Proteome of cultured wild-type mouse muscle stem cells (Lamp2a intact) (1 to 342 of 6851)

Muscle stem cells (satellite cells, marked by Pax7) were isolated from mice and grown in culture, then lysed whole for label-free proteomics. These cells carry a normal Lamp2a gene and serve as the control in a study of chaperone-mediated autophagy (CMA). CMA is a lysosomal pathway in which the chaperone Hsc70 delivers selected cytosolic proteins to the lysosomal receptor LAMP2A for degradation.

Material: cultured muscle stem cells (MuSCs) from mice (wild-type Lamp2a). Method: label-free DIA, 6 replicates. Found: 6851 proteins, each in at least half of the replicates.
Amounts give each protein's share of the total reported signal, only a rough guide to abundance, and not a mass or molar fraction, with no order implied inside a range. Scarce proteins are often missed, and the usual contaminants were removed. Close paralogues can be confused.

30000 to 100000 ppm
  Gapdh
  H4c1
  Vim

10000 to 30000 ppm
  Actb/Actg1
  Eef1a1
  H2ac4/H2ac6/H2ac7/…
  H2bc7/H2bc14/H2bc3/…
  H3-5/H3c1/H3c2/…
  Rps27a/Uba52
  Tuba1c

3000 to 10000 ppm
  Acta1
  Des
  Eef1g
  H1-2
  H1-4
  H1-5
  Hnrnpa2b1
  Hnrnpk
  Hsp90ab1
  Hspa5
  Hspa8
  Lgals1
  Lmna
  Myh9
  Pfn1
  Pkm
  Ppia
  Rpl27a
  Tuba4a/Tuba1c/Tuba8
  Tubb4b/Tubb5/Tubb2a/…
  Tubb5

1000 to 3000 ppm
  Aldoa
  Aldoc/Aldoa
  Anp32b
  Anxa1
  Anxa2
  Anxa6
  Ass1
  Atp5f1a
  Atp5f1b
  Calr
  Cfl1
  Clic1
  Ddx10
  Eef1b
  Eef2
  Eif5a
  Eno1
  ENSEMBL:ENSBTAP00000024146
  Fau
  Flna
  Flnc
  Fus
  Gfap/Vim
  Gpi
  H1-1
  H2ax
  H2az1/H2az2
  Hmga1
  Hmgb1
  Hnrnpa1
  Hnrnpa3
  Hnrnpab
  Hnrnpc
  Hnrnpd
  Hnrnpf
  Hnrnpu
  Hsp90aa1
  Hsp90b1
  Ldha
  Msn
  Nap1l1
  Ncl
  Nono
  Npm1
  Nup85
  Pcbp1
  Pcbp2
  Pgam1
  Pgk1
  Pgk2/Pgk1
  Plec
  Prdx1
  Prdx2
  Prdx4
  Ptges3
  Ptma
  Rack1
  Ran
  Rpl10
  Rpl11
  Rpl12
  Rpl13
  Rpl13a
  Rpl14
  Rpl18
  Rpl18a
  Rpl22
  Rpl23
  Rpl23a
  Rpl27
  Rpl28
  Rpl30
  Rpl31
  Rpl32
  Rpl35
  Rpl38
  Rpl4
  Rpl6
  Rpl7
  Rpl7a
  Rpl8
  Rplp2
  Rps10
  Rps13
  Rps14
  Rps15a
  Rps17
  Rps18
  Rps19
  Rps2
  Rps25
  Rps26
  Rps3
  Rps3a
  Rps4x
  Rps6
  Rps7
  Rps8
  Rps9
  Rpsa
  S100a4
  S100a6
  Serbp1
  Set
  Sf3b3
  Slc25a4/Slc25a5
  Srsf1
  Tpi1
  Tpm1
  Tubb2a/Tubb2b
  Txn
  Vcp
  Yeats4

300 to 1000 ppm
  Abcg2
  Abhd6
  Aco2
  Actg2
  Actn1
  Actn4
  Adh5
  Ahcy
  Aip
  Ak1
  Akr1b1
  Anxa5
  Arf4/Arf5/Arf2
  Arhgdia
  Arid2
  Arl6ip5
  Asns
  Atg13
  Bin1
  Brox
  Cad
  Calm1/Calm2/Calm3
  Calu
  Cand1
  Canx
  Capzb
  Ccdc91
  Cct3
  Cct6a
  Cct7
  Cct8
  Cd44
  Cdc5l
  Chordc1
  Cltc
  Cnn3
  Col18a1
  Crip2
  Cs
  Ctsd
  Cttn
  Dars1
  Ddb1
  Ddx19a
  Ddx39b
  Ddx3x
  Ddx5
  Dhx15
  Dpysl3
  Dstn
  Dync1h1
  Eif1
  Eif2s2
  Eif4a1
  Elob
  Eno3
  Epb41l2
  Esd
  Ewsr1
  Fkbp1a
  Fscn1
  Fubp1
  Ganab
  Gars1
  Gdi2
  Got2
  Gsr
  Gsto1
  Gstp1
  Hdgf
  Hint1
  Hmgb2
  Hnrnpa0
  Hnrnpdl
  Hnrnpl
  Hnrnpm
  Hnrnpul2
  Hspa4
  Hspa9
  Hspb1
  Hspd1
  Hspe1
  Iars1
  Idh2
  Kpnb1
  Lrp1
  Lrrc59
  Ltbp3
  Matr3
  Mdh1
  Mdh2
  Mif
  Mki67
  Myh11/Myh9
  Myh14
  Myh3
  Myl12b/Myl9
  Myof
  Naca
  Ndufa4
  Nes
  Nme1
  Nme2
  Nufip2
  P4hb
  Pa2g4
  Pabpc1
  Park7
  Pcna
  Pdia3
  Pdia6
  Pebp1
  Pfkm
  Phgdh
  Ppib
  Prdx6
  Prep
  Prmt1
  Psmb6
  Ptbp1
  Ptms
  Ranbp1
  Rbbp4/Rbbp7
  Rbm3
  Rbm39
  Rpl10a
  Rpl15
  Rpl17
  Rpl19
  Rpl21
  Rpl24
  Rpl26
  Rpl29
  Rpl3
  Rpl34
  Rpl35a
  Rpl36
  Rpl36a
  Rpl5
  Rpl9
  Rplp0
  Rps11
  Rps12
  Rps15
  Rps16
  Rps20
  Rps21
  Rps23
  Rps24
  Rps28
  Rps29
  Rps5
  Serpinb6
  Sf3b1
  Sfpq
  Skp1
  Slc12a2
  Slc25a3
  Slc25a5
  Snd1
  Snrnp70
  Snrpb
  Snrpd3
  Snrpe
  Srsf2
  Srsf3
  Srsf7
  Ssb
  St13
  Stip1
  Stk24
  Stmn1
  Syncrip
  Tagln2
  Tardbp
  Tars1
  Thbs1
  Tlk2
  Tln1
  Tpt1
  Trim16
  Trim28
  Tubb6
  Txnl1
  Uba1
  Ube2l3
  Ube2n
  Ube2v1/Ube2v2
  Upp1
  Usp14
  Usp5
  Wdr1
  Wdr43
  Ybx1
  Ywhae
  Ywhaq
  Ywhaz
  Zyx

Histones, glycolytic enzymes such as GAPDH and pyruvate kinase, ribosomal proteins and cytoskeletal proteins dominate the top of the list, as expected for proliferating cultured cells. Vimentin, desmin and skeletal alpha-actin rank high, consistent with myogenic cells in culture. Hsc70 (Hspa8), the chaperone that targets substrates for CMA, is among the more abundant proteins.